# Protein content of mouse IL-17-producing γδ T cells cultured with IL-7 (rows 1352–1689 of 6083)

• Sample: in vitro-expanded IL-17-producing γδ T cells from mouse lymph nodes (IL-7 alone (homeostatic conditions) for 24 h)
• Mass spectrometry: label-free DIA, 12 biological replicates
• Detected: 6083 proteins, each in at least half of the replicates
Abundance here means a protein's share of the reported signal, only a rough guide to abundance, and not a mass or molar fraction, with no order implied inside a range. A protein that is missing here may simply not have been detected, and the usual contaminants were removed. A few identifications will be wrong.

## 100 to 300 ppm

| Gene name | Accession |
| --- | --- |
| Aak1 | Q3UHJ0 |
| Abce1 | P61222 |
| Abhd14b | Q8VCR7 |
| Acot11 | Q8VHQ9 |
| Acot9 | Q9R0X4 |
| Acsf2 | Q8VCW8 |
| Adprh | P54923 |
| Adss2 | P46664 |
| Arhgap18 | Q8K0Q5 |
| Arrb2 | Q91YI4 |
| Atp6v1b2 | P62814 |
| Bag5 | Q8CI32 |
| Bak1 | O08734 |
| Baz2a | Q91YE5 |
| Bcap31 | Q61335 |
| Bclaf1 | Q8K019 |
| Bin1 | O08539 |
| Brap | Q99MP8 |
| Btf3 | Q64152 |
| Cbx1 | P83917 |
| Cbx4 | O55187 |
| Cc2d1b | Q8BRN9 |
| Cdk2 | P97377 |
| Cds2 | Q99L43 |
| Chm | Q9QXG2 |
| Chordc1 | Q9D1P4 |
| Clta | O08585 |
| Cnot6l | Q8VEG6 |
| Col1a1 | P11087 |
| Coro2b | Q8BH44 |
| Cr1l | Q64735 |
| Ctsc | P97821 |
| Dbr1 | Q923B1 |
| Ddx1 | Q91VR5 |
| Ddx41 | Q91VN6 |
| Ddx46 | Q569Z5 |
| Degs1 | O09005 |
| Derl1 | Q99J56 |
| Dhrs1 | Q99L04 |
| Dnpep | Q9Z2W0 |
| Echs1 | Q8BH95 |
| Edf1 | Q9JMG1 |
| Eeig1 | Q78T81 |
| Ehd4 | Q9EQP2 |
| Eif3g | Q9Z1D1 |
| Elp1 | Q7TT37 |
| Emd | O08579 |
| Erbin | Q80TH2 |
| Gbp7 | Q91Z40 |
| Gcat | O88986 |
| Glb1 | P23780 |
| Glo1 | Q9CPU0 |
| Gmds | Q8K0C9 |
| Gnas | P63094 |
| Gnl3 | Q8CI11 |
| Grk2 | Q99MK8 |
| H2-Q8 | P14430 |
| Hadh | Q61425 |
| Hars1 | Q61035 |
| Hat1 | Q8BY71 |
| Higd1a | Q9JLR9 |
| Hsd17b12 | O70503 |
| Idh2 | P54071 |
| Ier3ip1 | Q9CR20 |
| Ikbkb | O88351 |
| Ints7 | Q7TQK1 |
| Irgm1 | Q60766 |
| Itm2b | O89051 |
| Lamp1 | P11438 |
| Lat | O54957 |
| Lime1 | Q9EQR5 |
| Lipa | Q9Z0M5 |
| Lsm3 | P62311 |
| Map2k2 | Q63932 |
| Map2k3 | O09110 |
| Map3k7 | Q62073 |
| Mapkapk2 | P49138 |
| Mgmt | P26187 |
| Mri1 | Q9CQT1 |
| Mrpl12 | Q9DB15 |
| Mta1 | Q8K4B0 |
| Mtch2 | Q791V5 |
| Mybbp1a | Q7TPV4 |
| Myg1 | Q9JK81 |
| Nampt | Q99KQ4 |
| Ncstn | P57716 |
| Ndufa5 | Q9CPP6 |
| Ndufa8 | Q9DCJ5 |
| Ndufb6 | Q3UIU2 |
| Ndufb9 | Q9CQJ8 |
| Ndufs3 | Q9DCT2 |
| Ndufs8 | Q8K3J1 |
| Ndufv2 | Q9D6J6 |
| Nek7 | Q9ES74 |
| Nmi | O35309 |
| Nuf2 | Q99P69 |
| Nup58 | Q8R332 |
| Nutf2 | P61971 |
| Ola1 | Q9CZ30 |
| Oxct1 | Q9D0K2 |
| Pafah1b2 | Q61206 |
| Parp10 | Q8CIE4 |
| Parvg | Q9ERD8 |
| Pbdc1 | Q9D0B6 |
| Pcnp | Q6P8I4 |
| Pdap1 | Q3UHX2 |
| Pdlim2 | Q8R1G6 |
| Pfas | Q5SUR0 |
| Phf5a | P83870 |
| Pigb | Q9JJQ0 |
| Pld3 | O35405 |
| Pofut1 | Q91ZW2 |
| Polr2c | P97760 |
| Pon2 | Q62086 |
| Ppp4r3b | Q922R5 |
| Ppp6c | Q9CQR6 |
| Prex1 | Q69ZK0 |
| Psd4 | Q8BLR5 |
| Psmd4 | O35226 |
| Pspc1 | Q8R326 |
| Ptk2b | Q9QVP9 |
| Ptpn2 | Q06180 |
| Pygl | Q9ET01 |
| Pym1 | Q8CHP5 |
| Qki | Q9QYS9 |
| Riox2 | Q8CD15 |
| Rtf1 | A2AQ19 |
| Samm50 | Q8BGH2 |
| Scamp3 | O35609 |
| Scpep1 | Q920A5 |
| Sf3a3 | Q9D554 |
| Sf3b6 | P59708 |
| Sh3gl1 | Q62419 |
| Skic8 | Q9ERF3 |
| Slc25a20 | Q9Z2Z6 |
| Slc44a2 | Q8BY89 |
| Slc66a3 | Q8C6U2 |
| Snrpe | P62305 |
| Snx6 | Q6P8X1 |
| Srm | Q64674 |
| Stag2 | O35638 |
| Stx4 | P70452 |
| Stxbp5 | Q8K400 |
| Tbc1d10c | Q8C9V1 |
| Tex10 | Q3URQ0 |
| Tfam | P40630 |
| Tfdp1 | Q08639 |
| Tgfb1 | P04202 |
| Tial1 | P70318 |
| Tm9sf2 | P58021 |
| Tmem167a | Q9CR64 |
| Tmx4 | Q8C0L0 |
| Tsn | Q62348 |
| Uap1l1 | Q3TW96 |
| Uba6 | Q8C7R4 |
| Ufd1 | P70362 |
| Vrk1 | Q80X41 |
| Wapl | Q65Z40 |
| Zbp1 | Q9QY24 |
| Zmpste24 | Q80W54 |

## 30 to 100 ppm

| Symbol | Protein id |
| --- | --- |
| Abr | Q5SSL4 |
| Acat2 | Q8CAY6 |
| Acss2 | Q9QXG4 |
| Agpat4 | Q8K4X7 |
| Alg5 | Q9DB25 |
| Ankrd44 | B2RXR6 |
| Apmap | Q9D7N9 |
| Arfgap2 | Q99K28 |
| Arih1 | Q9Z1K5 |
| Asl | Q91YI0 |
| Atad3a | Q925I1 |
| Atp11b | Q6DFW5 |
| Atrx | Q61687 |
| Cbl | P22682 |
| Cbr1 | P48758 |
| Ccdc88b | Q4QRL3 |
| Ccnt1 | Q9QWV9 |
| Cdc23 | Q8BGZ4 |
| Cdc73 | Q8JZM7 |
| Cdk11b | P24788 |
| Cdk4 | P30285 |
| Ckmt2 | Q6P8J7 |
| Cnot10 | Q8BH15 |
| Cnot3 | Q8K0V4 |
| Crot | Q9DC50 |
| Cstf2 | Q8BIQ5 |
| Cul5 | Q9D5V5 |
| Cyc1 | Q9D0M3 |
| Cyth1 | Q9QX11 |
| Cyth4 | Q80YW0 |
| Def6 | Q8C2K1 |
| Dkc1 | Q9ESX5 |
| Dnajb1 | Q9QYJ3 |
| Dpm1 | O70152 |
| Eef1e1 | Q9D1M4 |
| Eif2b4 | Q61749 |
| Eif3j1/Eif3j2 | Q3UGC7 |
| Eif3m | Q99JX4 |
| Eif4g2 | Q62448 |
| Erg28 | Q9ERY9 |
| Esyt2 | Q3TZZ7 |
| Exosc10 | P56960 |
| Exosc6 | Q8BTW3 |
| Exosc8 | Q9D753 |
| Faf2 | Q3TDN2 |
| Fam76b | Q80XP8 |
| Fam98b | Q80VD1 |
| Fkbp2 | P45878 |
| Gale | Q8R059 |
| Gar1 | Q9CY66 |
| Gart | Q64737 |
| Gdi1 | P50396 |
| Gfpt1 | P47856 |
| Ggh | Q9Z0L8 |
| Gzmc | P08882 |
| Hibadh | Q99L13 |
| Icam1 | P13597 |
| Igbp1 | Q61249 |
| Ilf2 | Q9CXY6 |
| Impa2 | Q91UZ5 |
| Itgb1 | P09055 |
| Itgb3 | O54890 |
| Kctd12 | Q6WVG3 |
| Kpna4 | O35343 |
| Letm1 | Q9Z2I0 |
| Lrba | Q9ESE1 |
| Lrrc47 | Q505F5 |
| LRWD1 | Q8BUI3 |
| Lsm8 | Q6ZWM4 |
| Ltb4r | O88855 |
| Lypla1 | P97823 |
| Mapk3 | Q63844 |
| Mia2 | Q91ZV0 |
| Mndal | D0QMC3 |
| Mob1b/Mob1a | Q8BPB0 |
| Mob2 | Q8VI63 |
| Mob4 | Q6PEB6 |
| Mpdu1 | Q9R0Q9 |
| Mrto4 | Q9D0I8 |
| Msra | Q9D6Y7 |
| Mvd | Q99JF5 |
| Myadm | O35682 |
| Mycbp2 | Q7TPH6 |
| Ndufa12 | Q7TMF3 |
| Ndufb7 | Q9CR61 |
| Ndufc2 | Q9CQ54 |
| Ndufs2 | Q91WD5 |
| Ndufs4 | Q9CXZ1 |
| Ndufs7 | Q9DC70 |
| Ndufv1 | Q91YT0 |
| Nedd8 | P29595 |
| Nfkb1 | P25799 |
| Ngly1 | Q9JI78 |
| Nmt1 | O70310 |
| Nomo1 | Q6GQT9 |
| Nop2 | Q922K7 |
| Nudcd2 | Q9CQ48 |
| Nup160 | Q9Z0W3 |
| Oxsr1 | Q6P9R2 |
| Pacsin2 | Q9WVE8 |
| Padi2 | Q08642 |
| Pds5a | Q6A026 |
| Pds5b | Q4VA53 |
| Pgrmc2 | Q80UU9 |
| Pi4k2a | Q2TBE6 |
| Picalm | Q7M6Y3 |
| Plcg1 | Q62077 |
| Plekho2 | Q8K124 |
| Plk1 | Q07832 |
| Plpbp | Q9Z2Y8 |
| Pmpcb | Q9CXT8 |
| Pogz | Q8BZH4 |
| Pold1 | P52431 |
| Ppid | Q9CR16 |
| Ppig | A2AR02 |
| Ppp1r9b | Q6R891 |
| Ppp2r2a | Q6P1F6 |
| Ppp6r3 | Q922D4 |
| Pram1 | Q6BCL1 |
| Prmt5 | Q8CIG8 |
| Prpf31 | Q8CCF0 |
| Prps2 | Q9CS42 |
| Prpsap1 | Q9D0M1 |
| Pum1 | Q80U78 |
| Purb | O35295 |
| Qars1 | Q8BML9 |
| Rabif | Q91X96 |
| Rala | P63321 |
| Rap2c | Q8BU31 |
| Rbm15 | Q0VBL3 |
| Rbmxl1 | Q91VM5 |
| Rela | Q04207 |
| Rfc2 | Q9WUK4 |
| Rftn1 | Q6A0D4 |
| Rrbp1 | Q99PL5 |
| Rsl1d1 | Q8BVY0 |
| Sdc4 | O35988 |
| Sdhc | Q9CZB0 |
| Sf3b4 | Q8QZY9 |
| Sgpl1 | Q8R0X7 |
| Sgta | Q8BJU0 |
| Shmt1 | P50431 |
| Sirt7 | Q8BKJ9 |
| Skap1 | Q3UUV5 |
| Smu1 | Q3UKJ7 |
| Snrpc | Q62241 |
| Snrpf | P62307 |
| Snx12 | O70493 |
| Sptlc2 | P97363 |
| Stat5a | P42230 |
| Stk17b | Q8BG48 |
| Supt5h | O55201 |
| Tax1bp1 | Q3UKC1 |
| Timm13 | P62075 |
| Tmx1 | Q8VBT0 |
| Toe1 | Q9D2E2 |
| Tomm70 | Q9CZW5 |
| Tprg1l | Q9DBS2 |
| Trappc3 | O55013 |
| Trim56 | Q80VI1 |
| Txndc17 | Q9CQM5 |
| U2surp | Q6NV83 |
| Ube2z | Q3UE37 |
| Ubl5 | Q9EPV8 |
| Ubxn1 | Q922Y1 |
| Ubxn7 | Q6P5G6 |
| Ufc1 | Q9CR09 |
| Ufl1 | Q8CCJ3 |
| Unc119b | Q8C4B4 |
| Upf1 | Q9EPU0 |
| Uso1 | Q9Z1Z0 |
| Vps25 | Q9CQ80 |
| Wdr43 | Q6ZQL4 |
| Xpnpep1 | Q6P1B1 |
| Zbtb8os | Q505B7 |
| Zfr | O88532 |
| Zmat2 | Q9CPW7 |
| Zzef1 | Q5SSH7 |